**PIP2-4 (Probable aquaporin PIP2-4) in Arabidopsis thaliana**

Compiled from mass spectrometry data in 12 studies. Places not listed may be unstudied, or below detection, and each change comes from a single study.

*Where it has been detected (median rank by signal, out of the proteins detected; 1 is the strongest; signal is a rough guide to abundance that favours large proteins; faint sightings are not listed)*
* root [rank 280 of 5700 (6 studies, 160 to 540)]
* whole plant [rank 2600 of 4300 (2 studies, 1900 to 3300)]

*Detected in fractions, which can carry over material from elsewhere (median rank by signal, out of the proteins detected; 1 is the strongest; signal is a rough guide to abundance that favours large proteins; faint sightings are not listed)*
* root, plasma membrane [rank 65 of 4800 (1 study)]

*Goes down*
* roots of 14-day-old Arabidopsis thaliana seedlings grown on MS Gelzan plates | proUBQ10::sfGFP-MfnG (OMY-producing) vs wild type | 1.8x (n=3)
* seedlings of Arabidopsis thaliana Col-0 | 150 mM NaCl for 2 days vs untreated, in Col-0 | 1.7x (n=3)
* Arabidopsis thaliana plants | nitrogen starvation vs control with nitrogen, in atg5 knockout | 2.8x (n=4)

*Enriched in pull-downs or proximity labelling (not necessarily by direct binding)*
* streptavidin pull-downs from biotin-treated rhm1-1 mutant seedlings expressing TurboID-YFP-LTI6b vs streptavidin pull-downs from biotin-treated rhm1-1 mutant seedlings without TurboID construct | TurboID-YFP-LTI6b pull-down vs untagged rhm1-1 background | 4.7x (n=3)

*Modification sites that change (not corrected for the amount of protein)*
* K3 ubiquitination (K-ε-GG) (Q9FF53): 10-day-old Arabidopsis thaliana seedlings | dexamethasone (10 µM, 6 h, VND7 induction) vs mock, in VND7-VP16-GR line | 6.4x higher (n=4)